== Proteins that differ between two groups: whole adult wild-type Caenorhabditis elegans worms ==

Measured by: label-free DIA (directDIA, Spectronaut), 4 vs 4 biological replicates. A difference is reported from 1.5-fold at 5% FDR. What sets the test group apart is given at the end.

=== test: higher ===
Id	Description	Fold
C35D10.11	MSP domain-containing protein	10x
msp-55	Major sperm protein 55/57	5.3x
ssp-9	Sperm-specific class P protein 9/11	5.3x
epg-2	Ectopic P granules protein 2	4.1x
B0205.13	NADH dehydrogenase [ubiquinone] 1 alpha subcomplex subunit 1	3.8x
ZC455.10	peptidylprolyl isomerase	3.8x
F58B3.1		3.6x
cpr-1	Gut-specific cysteine proteinase	3x
C45G9.6	Uncharacterized protein C45G9.6	2.8x
znf-593	Zinc finger protein 593 homolog	2.8x
F21F8.4	Peptidase A1 domain-containing protein	2.6x
F56D3.1	Apple domain-containing protein	2.4x
M05D6.7	Trimethyllysine dioxygenase, mitochondrial	2.3x
Y1H11.2	Glutathione transferase	2.2x
R08E5.3	Methyltransferase domain-containing protein	2.1x
C39B5.5	Cystatin domain-containing protein	2x
F35E8.8	Glutathione transferase	2x
C49F8.3	Domain of unknown function DB domain-containing protein	2x
lon-8	Protein lon-8	1.9x
F27C8.4a	Saposin B-type domain-containing protein	1.8x
C34E10.10	rRNA-processing protein UTP23 homolog	1.8x
Y45G12B.3	L-2-hydroxyglutarate dehydrogenase, mitochondrial	1.7x
C45B2.1	Neuropeptide-Like Protein	1.7x
AC3.7	glucuronosyltransferase	1.6x
C16A3.6	Protein MAK16 homolog	1.6x
E02H1.1	Probable dimethyladenosine transferase	1.6x

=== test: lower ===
Id	Name	Fold
R04D3.2		8.8x
F58B6.1	Fungal lipase-like domain-containing protein	3.9x
K08D9.9	FIP (Fungus-Induced Protein) Related	3.8x
Y40H7A.10	Cathepsin L-like proteinase	3x
Y69H2.3k	Follistatin-like domain-containing protein	2.9x
arch-1	Protein archease-like	2.5x
C06H5.1	F-box domain-containing protein	2.4x
d1054.10	DUF1525 domain-containing protein	2.4x
JC8.8	Transthyretin-like family protein	2.4x
W02D7.4	N-acetyltransferase domain-containing protein	2.3x
F55B11.2	DUF19 domain-containing protein	2.2x
ZK813.3	FIP (Fungus-Induced Protein) Related	2.2x
F53H4.2	DUF19 domain-containing protein	2.1x
T22B7.7	HotDog ACOT-type domain-containing protein	2.1x
T06E6.10	TIL domain-containing protein	2.1x
B0213.14	CYtochrome P450 family	2.1x
C41G11.1	Calcineurin-like phosphoesterase domain-containing protein	2.1x
vglu-3	Potential vesicular glutamate transporter vglu-3	2.1x
vit-5	Vitellogenin-5	2x
F13G11.3		2x
cht-3	Chitinase-like protein C25A8.4	2x
vit-2	Vitellogenin-2	2x
C53B7.2	TIL domain-containing protein	1.9x
B0513.4a	Transposase	1.9x
T24B8.5	ShKT domain-containing protein	1.8x
vit-1	Vitellogenin-1	1.8x
Y69H2.3g	TIL domain-containing protein	1.8x
T08G11.1b	Vacuolar protein sorting-associated protein 13	1.8x
moag-4	Modifier of protein aggregation 4	1.7x
T14G10.3	Transthyretin-like family protein	1.6x
F25E5.1	BTB domain-containing protein	1.6x
JC8.14	Transthyretin-like family protein	1.6x
ptc-1	Protein patched homolog 1	1.5x

What differed: 15 °C vs 20 °C, both vehicle control (HCl). Wild-type C. elegans hermaphrodites were raised at the standard 20 °C, then kept as adults at either 15 °C or 20 °C. Both groups received only the dilute hydrochloric acid vehicle. Moderate cold after development extends worm lifespan, and the study links this to increased biopterin synthesis by the GTP cyclohydrolase CAT-4.

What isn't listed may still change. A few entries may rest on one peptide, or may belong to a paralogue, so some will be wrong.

Sperm proteins such as MSP-55 and sperm-specific class P protein 9/11 are higher at 15 °C, consistent with hermaphrodites using up their self-sperm more slowly in the cold. Vitellogenins VIT-1, VIT-2 and VIT-5 are about twofold lower at 15 °C, along with several fungus-induced-protein-related and TIL domain proteins. These shifts may partly reflect slower reproductive ageing at lower temperature rather than changes within individual tissues.